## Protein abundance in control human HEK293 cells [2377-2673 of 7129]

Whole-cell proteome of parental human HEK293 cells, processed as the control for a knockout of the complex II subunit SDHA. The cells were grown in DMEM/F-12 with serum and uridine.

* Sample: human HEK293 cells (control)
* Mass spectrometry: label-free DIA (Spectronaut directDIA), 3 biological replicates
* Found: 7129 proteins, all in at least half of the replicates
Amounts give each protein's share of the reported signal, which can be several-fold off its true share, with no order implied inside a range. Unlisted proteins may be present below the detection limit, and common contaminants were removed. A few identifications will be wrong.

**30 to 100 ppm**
AAMP (Angio-associated migratory cell protein); ABCB1 (ATP-dependent translocase ABCB1); ABCB7 (Iron-sulfur clusters transporter ABCB7, mitochondrial); ABHD12 (Lysophosphatidylserine lipase ABHD12); ACSL1 (Long-chain-fatty-acid--CoA ligase 1); ACTR3B (Actin-related protein 3B); ADD3 (Gamma-adducin); ADK (Adenosine kinase); ADO (2-aminoethanethiol dioxygenase); ADPGK (ADP-dependent glucokinase); AHCTF1 (Protein ELYS); AK1 (Adenylate kinase isoenzyme 1); AK6 (Adenylate kinase isoenzyme 6); AKR7A2 (Aflatoxin B1 aldehyde reductase member 2); ALG8 (Dolichyl pyrophosphate Glc1Man9GlcNAc2 alpha-1,3-glucosyltransferase); AMFR (E3 ubiquitin-protein ligase AMFR); ANAPC7 (Anaphase-promoting complex subunit 7); AP2S1 (AP-2 complex subunit sigma); ARHGAP17 (Rho GTPase-activating protein 17); ARHGEF2 (Rho guanine nucleotide exchange factor 2); ARHGEF7 (Rho guanine nucleotide exchange factor 7); ARID1B (AT-rich interactive domain-containing protein 1B); ARL8A (ADP-ribosylation factor-like protein 8A); ARPC2 (Actin-related protein 2/3 complex subunit 2); ARPC3 (Actin-related protein 2/3 complex subunit 3); ASB6 (Ankyrin repeat and SOCS box protein 6); ASH2L (Set1/Ash2 histone methyltransferase complex subunit ASH2); ASPM (Abnormal spindle-like microcephaly-associated protein).
ATAD2 (ATPase family AAA domain-containing protein 2); ATAD2B (ATPase family AAA domain-containing protein 2B); ATP11C (Phospholipid-transporting ATPase IG); ATP6V0A1 (V-type proton ATPase 116 kDa subunit a 1); ATP6V1C1 (V-type proton ATPase subunit C 1); BCKDHA (2-oxoisovalerate dehydrogenase subunit alpha, mitochondrial); BCL2L11 (Bcl-2-like protein 11); BCL7A (B-cell CLL/lymphoma 7 protein family member A); BCS1L (Mitochondrial chaperone BCS1); BID (BH3-interacting domain death agonist); BLM (RecQ-like DNA helicase BLM); BLOC1S2 (Biogenesis of lysosome-related organelles complex 1 subunit 2); BRD2 (Bromodomain-containing protein 2); BRK1 (Protein BRICK1); CADM4 (Cell adhesion molecule 4); CARS1 (Cysteine--tRNA ligase, cytoplasmic); CCDC137 (Coiled-coil domain-containing protein 137); CCDC6 (Coiled-coil domain-containing protein 6); CD55 (Complement decay-accelerating factor); CDK13 (Cyclin-dependent kinase 13); CDK16 (Cyclin-dependent kinase 16); CDKN2AIP (CDKN2A-interacting protein); CEP97 (Centrosomal protein of 97 kDa); CFAP20 (Cilia- and flagella-associated protein 20); CFL2 (Cofilin-2); CGGBP1 (CGG triplet repeat-binding protein 1); CHCHD1 (Small ribosomal subunit protein mS37); CHMP1A (Charged multivesicular body protein 1a).
CHMP5 (Charged multivesicular body protein 5); CLK3 (Dual specificity protein kinase CLK3); CNOT2 (CCR4-NOT transcription complex subunit 2); COPG1 (Coatomer subunit gamma-1); COPS7B (COP9 signalosome complex subunit 7b); COQ5 (2-methoxy-6-polyprenyl-1,4-benzoquinol methylase, mitochondrial); COTL1 (Coactosin-like protein); COX15 (Heme A synthase COX15); CSNK2A2 (Casein kinase II subunit alpha'); CTBP2 (C-terminal-binding protein 2); CWC15 (Spliceosome-associated protein CWC15 homolog); CYB5R1 (NADH-cytochrome b5 reductase 1); DCUN1D5 (DCN1-like protein 5); DHRS4 (Dehydrogenase/reductase SDR family member 4); DNAJC3 (DnaJ homolog subfamily C member 3); DNPEP (Aspartyl aminopeptidase); DTNA (Dystrobrevin alpha); ECSIT (Evolutionarily conserved signaling intermediate in Toll pathway, mitochondrial); EDC3 (Enhancer of mRNA-decapping protein 3); EFCAB14 (EF-hand calcium-binding domain-containing protein 14); ELAVL2 (ELAV-like protein 2); ELOA (Elongin-A); ENDOD1 (Endonuclease domain-containing 1 protein); ERGIC1 (Endoplasmic reticulum-Golgi intermediate compartment protein 1); ERO1B (ERO1-like protein beta); ETFDH (Electron transfer flavoprotein-ubiquinone oxidoreductase, mitochondrial); EXOC3 (Exocyst complex component 3); EXOC5 (Exocyst complex component 5).
FADS2 (Acyl-CoA 6-desaturase); FAM241A (Uncharacterized protein FAM241A); FAM91A1 (Protein FAM91A1); FAR1 (Fatty acyl-CoA reductase 1); FASTKD2 (FAST kinase domain-containing protein 2, mitochondrial); FASTKD5 (FAST kinase domain-containing protein 5, mitochondrial); FECH (Ferrochelatase, mitochondrial); FKBP5 (Peptidyl-prolyl cis-trans isomerase FKBP5); FOXK2 (Forkhead box protein K2); FRG1 (Protein FRG1); FUCA2 (Plasma alpha-L-fucosidase); FXN (Frataxin, mitochondrial); GALNT7 (N-acetylgalactosaminyltransferase 7); GATC (Glutamyl-tRNA(Gln) amidotransferase subunit C, mitochondrial); GBA1 (Lysosomal acid glucosylceramidase); GIGYF2 (GRB10-interacting GYF protein 2); GLB1 (Beta-galactosidase); GLDC (Glycine dehydrogenase (decarboxylating), mitochondrial); GLE1 (mRNA export factor GLE1); GNAI1 (Guanine nucleotide-binding protein G(i) subunit alpha-1); GNAI2 (Guanine nucleotide-binding protein G(i) subunit alpha-2); GOLGA5 (Golgin subfamily A member 5); GOLGB1 (Golgin subfamily B member 1); GORASP2 (Golgi reassembly-stacking protein 2); GPC4 (Glypican-4); GRIPAP1 (GRIP1-associated protein 1); GSTM2 (Glutathione S-transferase Mu 2); GTF2B (Transcription initiation factor IIB).
GTF3C5 (General transcription factor 3C polypeptide 5); GTPBP3 (5-taurinomethyluridine-[tRNA] synthase subunit GTPB3, mitochondrial); HAT1 (Histone acetyltransferase type B catalytic subunit); HDGFL3 (Hepatoma-derived growth factor-related protein 3); HOOK1 (Protein Hook homolog 1); HPCAL1 (Hippocalcin-like protein 1); HSDL1 (Inactive hydroxysteroid dehydrogenase-like protein 1); HTATSF1 (17S U2 SnRNP complex component HTATSF1); IGBP1 (Immunoglobulin-binding protein 1); IGF1R (Insulin-like growth factor 1 receptor); ILKAP (Integrin-linked kinase-associated serine/threonine phosphatase 2C); IMPA1 (Inositol monophosphatase 1); IRAK4 (Interleukin-1 receptor-associated kinase 4); ISOC2 (Isochorismatase domain-containing protein 2); ITGAV (Integrin alpha-V); KAT7 (Histone acetyltransferase KAT7); KIF2C (Kinesin-like protein KIF2C); KIF5C (Kinesin heavy chain isoform 5C); KIN (DNA/RNA-binding protein KIN17); L2HGDH (L-2-hydroxyglutarate dehydrogenase, mitochondrial); LAMTOR5 (Ragulator complex protein LAMTOR5); LARP4B (La-related protein 4B); LEO1 (RNA polymerase-associated protein LEO1); LNPEP (Leucyl-cystinyl aminopeptidase); LPCAT3 (Lysophospholipid acyltransferase 5); LRRFIP1 (Leucine-rich repeat flightless-interacting protein 1); LYPLAL1 (Lysophospholipase-like protein 1); LZIC (Protein LZIC).
MACF1 (Microtubule-actin cross-linking factor 1, isoforms 1/2/3/4/5); MAD1L1 (Mitotic spindle assembly checkpoint protein MAD1); MAD2L1 (Mitotic spindle assembly checkpoint protein MAD2A); MAP1S (Microtubule-associated protein 1S); MAPK3 (Mitogen-activated protein kinase 3); MARCHF5 (E3 ubiquitin-protein ligase MARCHF5); MAZ (Myc-associated zinc finger protein); MBLAC2 (Acyl-coenzyme A thioesterase MBLAC2); MCAT (Malonyl-CoA-acyl carrier protein transacylase, mitochondrial); MFN2 (Mitofusin-2); MGAT2 (Alpha-1,6-mannosyl-glycoprotein 2-beta-N-acetylglucosaminyltransferase); MIPEP (Mitochondrial intermediate peptidase); MKKS (Alternative protein MKKS); MORF4L1 (Mortality factor 4-like protein 1); MPHOSPH8 (M-phase phosphoprotein 8); MRPL19 (Large ribosomal subunit protein bL19m); MRPL34 (Large ribosomal subunit protein bL34m); MRPL48 (Large ribosomal subunit protein mL48); MRPS24 (Small ribosomal subunit protein uS3m); MRPS30 (Large ribosomal subunit protein mL65); MRPS5 (Small ribosomal subunit protein uS5m); MTCH1 (Mitochondrial carrier homolog 1); MTCH2 (Mitochondrial carrier homolog 2); MTIF2 (Translation initiation factor IF-2, mitochondrial); MYDGF (Myeloid-derived growth factor); MYO18A (Unconventional myosin-XVIIIa); NAA25 (N-alpha-acetyltransferase 25, NatB auxiliary subunit); NAA50 (N-alpha-acetyltransferase 50).
NAE1 (NEDD8-activating enzyme E1 regulatory subunit); NCAPH (Condensin complex subunit 2); NDFIP1 (NEDD4 family-interacting protein 1); NDUFB8 (NADH dehydrogenase [ubiquinone] 1 beta subcomplex subunit 8, mitochondrial); NEFL (Neurofilament light polypeptide); NELFB (Negative elongation factor B); NELFCD (Negative elongation factor C/D); NELFE (Negative elongation factor E); NFYC (Nuclear transcription factor Y subunit gamma); NIPBL (Nipped-B-like protein); NLN (Neurolysin, mitochondrial); NUBP2 (Cytosolic Fe-S cluster assembly factor NUBP2); NUBPL (Iron-sulfur cluster transfer protein NUBPL); OPA1 (Dynamin-like GTPase OPA1, mitochondrial); OXSR1 (Serine/threonine-protein kinase OSR1); P3H4 (Endoplasmic reticulum protein SC65); PACSIN3 (Protein kinase C and casein kinase substrate in neurons protein 3); PAFAH1B1 (Platelet-activating factor acetylhydrolase IB subunit beta); PAK4 (Serine/threonine-protein kinase PAK 4); PAWR (PRKC apoptosis WT1 regulator protein); PC (Pyruvate carboxylase, mitochondrial); PDCD2L (Programmed cell death protein 2-like); PDF (Peptide deformylase, mitochondrial); PFDN4 (Prefoldin subunit 4); PHF3 (PHD finger protein 3); PIK3AP1 (Phosphoinositide 3-kinase adapter protein 1); PLPP3 (Phospholipid phosphatase 3); PMM2 (Phosphomannomutase 2).
POFUT1 (GDP-fucose protein O-fucosyltransferase 1); POLD1 (DNA polymerase delta catalytic subunit); POLR2G (DNA-directed RNA polymerase II subunit RPB7); POLR2I (DNA-directed RNA polymerase II subunit RPB9); POM121C (Nuclear envelope pore membrane protein POM 121C); PPP1R8 (Nuclear inhibitor of protein phosphatase 1); PPP1R9B (Neurabin-2); PPP2R5D (Serine/threonine-protein phosphatase 2A 56 kDa regulatory subunit delta isoform); PPP3CA (Protein phosphatase 3 catalytic subunit alpha); PPP4C (Serine/threonine-protein phosphatase 4 catalytic subunit); PRCP (Lysosomal Pro-X carboxypeptidase); PRPF38A (Pre-mRNA-splicing factor 38A); PRPSAP1 (Phosphoribosyl pyrophosphate synthase-associated protein 1); PRRC2B (Protein PRRC2B); PSPH (Phosphoserine phosphatase); PTDSS1 (Phosphatidylserine synthase 1); PTPN9 (Tyrosine-protein phosphatase non-receptor type 9); PUM1 (Pumilio homolog 1); PURA (Transcriptional activator protein Pur-alpha); PVR (Poliovirus receptor); QTRT1 (Queuine tRNA-ribosyltransferase catalytic subunit 1); RAB5B (Ras-related protein Rab-5B); RAB8A (Ras-related protein Rab-8A); RBM45 (RNA-binding protein 45); RBX1 (E3 ubiquitin-protein ligase RBX1); RCOR1 (REST corepressor 1); RDH14 (Retinol dehydrogenase 14); RFTN1 (Raftlin).
RHEB (GTP-binding protein Rheb); RNF5 (E3 ubiquitin-protein ligase RNF5); ROCK1 (Rho-associated protein kinase 1); RPA2 (Replication protein A 32 kDa subunit); RUFY1 (RUN and FYVE domain-containing protein 1); S100A11 (Protein S100-A11); SAMD4B (Protein Smaug homolog 2); SBDS (Ribosome maturation protein SBDS); SCAF11 (Protein SCAF11); SCAMP2 (Secretory carrier-associated membrane protein 2); SEC11C (Signal peptidase complex catalytic subunit SEC11C); SEC13 (Protein SEC13 homolog); SEC23A (Protein transport protein Sec23A); SERPINB8 (Serpin B8); SHTN1 (Shootin-1); SKIC2 (Superkiller complex protein 2); SLC19A1 (Reduced folate transporter); SLC25A19 (Mitochondrial thiamine pyrophosphate carrier); SLC2A1 (Solute carrier family 2, facilitated glucose transporter member 1); SLC38A1 (Sodium-coupled neutral amino acid symporter 1); SLX9 (Ribosome biogenesis protein SLX9 homolog); SMARCA2 (SWI/SNF-related matrix-associated actin-dependent regulator of chromatin subfamily A member 2); SMARCD1 (SWI/SNF-related matrix-associated actin-dependent regulator of chromatin subfamily D member 1); SMIM8 (Small integral membrane protein 8); SMN1 (Survival motor neuron protein); SMS (Spermine synthase); SNAP29 (Synaptosomal-associated protein 29); SNX2 (Sorting nexin-2).
SNX27 (Sorting nexin-27); SORT1 (Sortilin); SPOUT1 (28S rRNA (uridine-N(3))-methyltransferase); SPRYD4 (SPRY domain-containing protein 4); SQSTM1 (Sequestosome-1); SRC (Proto-oncogene tyrosine-protein kinase Src); STAM (Signal transducing adapter molecule 1); STOM (Stomatin); STX12 (Syntaxin-12); STX6 (Syntaxin-6); STXBP2 (Syntaxin-binding protein 2); TAB1 (TGF-beta-activated kinase 1 and MAP3K7-binding protein 1); TAF9 (Transcription initiation factor TFIID subunit 9); TAX1BP3 (Tax1-binding protein 3); TBCC (Tubulin-specific chaperone C); TBL2 (Transducin beta-like protein 2); TM9SF3 (Transmembrane 9 superfamily member 3); TMEM230 (Transmembrane protein 230); TMEM9 (Proton-transporting V-type ATPase complex assembly regulator TMEM9); TMX4 (Thioredoxin-related transmembrane protein 4); TNPO3 (Transportin-3); TOE1 (Target of EGR1 protein 1); TPM1 (Tropomyosin alpha-1 chain); TRIR (Telomerase RNA component interacting RNase); TRNT1 (CCA tRNA nucleotidyltransferase 1, mitochondrial); TRUB1 (Pseudouridylate synthase TRUB1); TSR1 (Pre-rRNA-processing protein TSR1 homolog); UBE2C (Ubiquitin-conjugating enzyme E2 C).
UBE2G2 (Ubiquitin-conjugating enzyme E2 G2); UBE2T (Ubiquitin-conjugating enzyme E2 T); UBL5 (Ubiquitin-like protein 5); UBR4 (E3 ubiquitin-protein ligase UBR4); UBXN7 (UBX domain-containing protein 7); UFC1 (Ubiquitin-fold modifier-conjugating enzyme 1); UQCC3 (Ubiquinol-cytochrome-c reductase complex assembly factor 3); UQCC6 (Ubiquinol-cytochrome c reductase complex assembly factor 6); VAMP8 (Vesicle-associated membrane protein 8); VPS4A (Vacuolar protein sorting-associated protein 4A); VTI1B (Vesicle transport through interaction with t-SNAREs homolog 1B); WASF2 (Actin-binding protein WASF2); YIPF6 (Protein YIPF6); ZC3H13 (Zinc finger CCCH domain-containing protein 13); ZCCHC9 (Zinc finger CCHC domain-containing protein 9); ZNF579 (Zinc finger protein 579); ZNF598 (E3 ubiquitin-protein ligase ZNF598).